Title: S-adenosylmethionine decarboxylase proenzyme (SamDC), Drosophila melanogaster

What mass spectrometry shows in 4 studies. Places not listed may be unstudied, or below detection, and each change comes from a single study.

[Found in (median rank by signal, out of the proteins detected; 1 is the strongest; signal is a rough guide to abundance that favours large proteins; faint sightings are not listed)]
  testis	no. 2500 of 5700 (1 study)
  S2R+ cells	no. 2200 of 4200 (1 study)
  larva	no. 2600 of 5100 (2 studies, 2500 to 2600)
  prepupa	no. 3300 of 6900 (1 study)